# Bacteroides thetaiotaomicron rpmE2 (Large ribosomal subunit protein bL31B)

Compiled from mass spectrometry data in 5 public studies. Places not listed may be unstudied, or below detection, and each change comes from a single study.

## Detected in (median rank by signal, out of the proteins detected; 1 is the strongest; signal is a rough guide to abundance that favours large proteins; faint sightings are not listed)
• cultured cells (Bacteroides thetaiotaomicron with Agathobacter rectalis); rank 26 of 2000 (1 study)
• cultured cells; rank 58 of 1900 (4 studies, 16 to 330)

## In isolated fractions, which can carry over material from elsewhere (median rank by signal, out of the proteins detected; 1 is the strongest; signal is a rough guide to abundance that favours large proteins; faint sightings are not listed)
• cultured cells, membranes; rank 120 of 3200 (1 study)

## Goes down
• egg-white protein vs glucose as sole carbon source [Bacteroides thetaiotaomicron VPI-5482 cultures in minimal medium]: 4-fold (n=3)
• mucin vs glucose as sole carbon source [Bacteroides thetaiotaomicron VPI-5482 cultures in minimal medium]: 3.2-fold (n=3)
• soy protein vs glucose as sole carbon source [Bacteroides thetaiotaomicron VPI-5482 cultures in minimal medium]: 4.2-fold (n=3)
• rokA deletion in ppGpp0 background vs ppGpp0 alone [whole cells of Bacteroides thetaiotaomicron VPI-5482]: 1.7-fold (n=6)